**Vitis vinifera VIT_14s0030g00740 – Acyl carrier protein**

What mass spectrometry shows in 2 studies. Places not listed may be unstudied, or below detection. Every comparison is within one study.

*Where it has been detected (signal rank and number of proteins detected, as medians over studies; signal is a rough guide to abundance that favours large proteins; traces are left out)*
* leaf petiole [no. 1100 of 3900 (1 study)]
* leaf petiole (Vitis vinifera with Grapevine red blotch virus) [no. 1300 of 4000 (1 study)]

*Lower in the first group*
* berry mesocarp of Niagara Rosada grapevine; post-veraison vs pre-veraison: 2.7× (n=3)